**mRNA cap guanine-N7 methyltransferase (RNMT), Chlorocebus sabaeus [A0A0D9RY29]**

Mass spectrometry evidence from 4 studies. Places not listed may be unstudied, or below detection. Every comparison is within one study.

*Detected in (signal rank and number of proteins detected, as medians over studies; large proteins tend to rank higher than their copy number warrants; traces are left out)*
- Vero E6 cells [no. 2000 of 5100 (2 studies, 1500 to 2400)]
- COS-7 cells [no. 2500 of 7900 (1 study)]
- Vero E6 cells (Chlorocebus sabaeus with Severe acute respiratory syndrome coronavirus 2) [no. 2300 of 4400 (3 studies, 1400 to 2600)]